Lipid changes in human MDA-MB-468 breast cancer cells after 8 h in homocysteine medium (positive-ion LC-MS)

Most cancer cells, including the MDA-MB-468 breast cancer line, stop proliferating when methionine is replaced by homocysteine, which they must remethylate to make methionine and the methyl donor S-adenosylmethionine. Cells were switched from 100 µM methionine medium to 370 µM homocysteine medium for 8 hours and compared with cells harvested in methionine medium at the start. Cell lipids were measured by reversed-phase LC-QTOF mass spectrometry in positive ion mode.

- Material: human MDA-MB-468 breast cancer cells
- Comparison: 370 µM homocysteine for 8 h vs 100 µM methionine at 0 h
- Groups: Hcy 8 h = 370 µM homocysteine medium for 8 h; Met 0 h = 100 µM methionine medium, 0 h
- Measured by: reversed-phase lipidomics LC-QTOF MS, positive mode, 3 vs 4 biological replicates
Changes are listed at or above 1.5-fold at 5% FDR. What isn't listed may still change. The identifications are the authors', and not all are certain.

Of 154 compounds compared, 10 were higher and 3 lower in “Hcy 8 h” than in “Met 0 h”.

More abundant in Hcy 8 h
- Cer 18:1;O2/23:0; 2.8-fold, 3/3 agree, q=2e-06
- PC P-40:8; 2.3-fold, 3/3 agree, q=3e-05
- PC O-16:0/20:3; 1.9-fold, 3/3 agree, q=8e-06
- PC 42:10; 1.7-fold, 3/3 agree, q=0.0008
- Cer 40:1;O2; 1.6-fold, 3/3 agree, q=0.0003
- TG 51:1; 1.6-fold, 3/3 agree, q=0.002
- TG 56:7; 1.6-fold, 3/3 agree, q=0.0006
- TG 54:5; 1.5-fold, 3/3 agree, q=0.0005
- PC 36:4; 1.5-fold, 3/3 agree, q=0.004
- TG 53:1; 1.5-fold, 3/3 agree, q=0.0005

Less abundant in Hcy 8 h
- PC 32:2; 1.8-fold, 3/3 agree, q=2e-06
- PC 30:1; 1.6-fold, 3/3 agree, q=2e-06
- PC 33:2; 1.5-fold, 3/3 agree, q=2e-05

Ceramides and several ether-linked or polyunsaturated phosphatidylcholines rise, while short-chain phosphatidylcholines such as PC 30:1, 32:2 and 33:2 fall. The comparison is against cells at time zero rather than a time-matched methionine culture. Effects of the medium exchange and of extra time in culture are therefore not separated from those of homocysteine.